PF3D7_1406200 – Transcription elongation factor SPT6, putative, Plasmodium falciparum [Q8IM32]

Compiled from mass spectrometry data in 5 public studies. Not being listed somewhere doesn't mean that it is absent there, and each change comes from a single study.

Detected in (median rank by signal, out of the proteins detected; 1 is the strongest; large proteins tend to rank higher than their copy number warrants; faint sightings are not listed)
* cultured cells	rank 940 of 3800 (2 studies, 440 to 1400)
* asexual blood stage (Plasmodium falciparum with Homo sapiens)	rank 1200 of 5900 (1 study)
* gametocytes	rank 1100 of 4300 (1 study)
* cultured cells (Plasmodium falciparum with Homo sapiens)	rank 1300 of 2500 (1 study)

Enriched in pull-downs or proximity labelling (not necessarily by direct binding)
* GFP-trap pull-downs from nuclear extract of mixed-stage asexual Plasmodium falciparum 3D7 parasites | BDP1-GFP pull-down vs control beads | 2.6× (n=4)